# Candida albicans orf19.7109 (ANK_REP_REGION domain-containing protein)

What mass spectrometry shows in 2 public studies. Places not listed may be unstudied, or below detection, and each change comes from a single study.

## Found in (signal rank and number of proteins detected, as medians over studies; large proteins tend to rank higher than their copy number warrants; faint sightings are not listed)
  cultured cells: rank 1200 of 3300 (1 study)
  bone marrow-derived macrophages (Mus musculus with Candida albicans): rank 5300 of 9300 (1 study)

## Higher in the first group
  YNB-NAG vs YNB minimal medium, in Candida albicans SC5314 cells: 2.9× (n=4)